Title: PSBO (Oxygen-evolving enhancer protein 1, chloroplastic), Solanum lycopersicum

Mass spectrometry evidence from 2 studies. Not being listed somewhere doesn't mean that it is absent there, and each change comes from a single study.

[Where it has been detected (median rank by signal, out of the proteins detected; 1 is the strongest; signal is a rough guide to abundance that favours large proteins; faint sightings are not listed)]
leaf — rank 6 of 2100 (1 study)

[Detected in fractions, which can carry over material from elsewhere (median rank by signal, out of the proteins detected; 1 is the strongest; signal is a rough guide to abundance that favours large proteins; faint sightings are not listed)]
xylem sap — rank 170 of 810 (1 study)

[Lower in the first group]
xylem sap of hydroponically grown tomato plants | 300 µM MnCl2 vs 4.6 µM MnCl2 (8 days) | 1.6× (n=6)